**Sus scrofa PSAT1 – Phosphoserine aminotransferase [A0A5G2QUN4]**

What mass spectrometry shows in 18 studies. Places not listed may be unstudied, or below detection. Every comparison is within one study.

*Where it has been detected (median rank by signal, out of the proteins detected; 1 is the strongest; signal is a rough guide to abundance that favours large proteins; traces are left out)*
- caudate nucleus	#240 of 5100 (1 study)
- cerebral cortex	#250 of 4600 (1 study)
- pancreatic ductal organoids	#380 of 8300 (1 study)
- kidney	#310 of 3300 (1 study)
- liver	#330 of 3700 (2 studies, 180 to 480)
- pancreas	#460 of 6500 (2 studies, 240 to 670)
- endometrium	#940 of 5100 (1 study)
- breast	#660 of 2200 (1 study)
- anterior pituitary cells	#1300 of 6400 (1 study)
- granulosa cells	#1100 of 3100 (1 study)
- IPEC-J2 cells	#930 of 2000 (1 study)
- airway leukocytes	#1500 of 2400 (1 study)
- IPEC-J2 cells (Sus scrofa with Salmonella enterica)	#1400 of 2100 (1 study)
- right atrium	#2500 of 5200 (1 study)
- stomach pylorus	#2100 of 3000 (1 study)
- lung	#2900 of 6100 (1 study)
- left atrium	#2700 of 5200 (1 study)
- longissimus dorsi muscle	#2800 of 5100 (1 study)
- right ventricle	#2800 of 5000 (1 study)

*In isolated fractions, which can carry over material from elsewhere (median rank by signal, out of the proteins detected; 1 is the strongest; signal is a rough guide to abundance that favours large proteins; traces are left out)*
- kidney, cytosol	#100 of 1600 (1 study)
- liver, cytosol	#160 of 1300 (1 study)
- liver, microsomes	#360 of 1800 (1 study)

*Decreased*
- longissimus dorsi muscle of small-body Lijiang pigs | 6 months vs 0 months old, small-body Lijiang pigs | 1.8-fold (n=3)